## At4g01897 (At4g01897) in Arabidopsis thaliana

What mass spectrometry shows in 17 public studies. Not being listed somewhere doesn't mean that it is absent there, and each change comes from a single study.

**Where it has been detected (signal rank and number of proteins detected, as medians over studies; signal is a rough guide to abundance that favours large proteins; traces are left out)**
- whole plant; rank 2400 of 7700 (2 studies, 2100 to 2600)
- rosette; rank 1900 of 4600 (2 studies, 1300 to 2600)
- seed; rank 2500 of 7800 (1 study)
- leaf; rank 1900 of 3000 (3 studies, 1800 to 2500)
- seedling; rank 2900 of 6200 (4 studies, 1700 to 4100)
- leaf epidermis; rank 2400 of 3700 (1 study)
- cell suspension culture; rank 3000 of 4800 (1 study)

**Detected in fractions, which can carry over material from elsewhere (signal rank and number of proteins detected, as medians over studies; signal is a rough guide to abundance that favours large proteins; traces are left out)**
- cell suspension culture, soluble fraction; rank 720 of 6000 (1 study)
- seed, monosomes; rank 1300 of 5900 (1 study)

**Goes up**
- seeds of Arabidopsis thaliana accession Cvi-0 vs seeds of Arabidopsis thaliana accession Col-0; Cvi-0 vs Col-0, imbibed seeds, monosomal fraction: 3.5× (n=3)
- seeds of Arabidopsis thaliana accession Cvi-0 vs seeds of Arabidopsis thaliana accession Col-0; Cvi-0 vs Col-0, imbibed seeds, polysomal fraction: 3.9× (n=3)
- Arabidopsis thaliana Col-0 plants; carbon starvation vs control with carbon: 3.3× (n=4)
- Arabidopsis thaliana Col-0 plants; nitrogen starvation vs control with nitrogen: 2.7× (n=4)
- Arabidopsis thaliana plants; carbon starvation vs control with carbon, in atg5 knockout: 2.7× (n=4)
- Arabidopsis thaliana plants; nitrogen starvation vs control with nitrogen, in atg5 knockout: 2.4× (n=4); this study has 4 more such comparisons

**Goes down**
- whole seedlings of Arabidopsis thaliana Col-0 grown 3 days in the dark; 96 h white light vs 0 h (etiolated): 1.6× (n=3)

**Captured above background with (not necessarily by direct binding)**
- streptavidin pull-downs from roots of Arabidopsis thaliana seedlings fed biotin; CASP1-TurboID vs plasma membrane TurboID (SYP122): quantified only in CASP1-TurboID (n=3)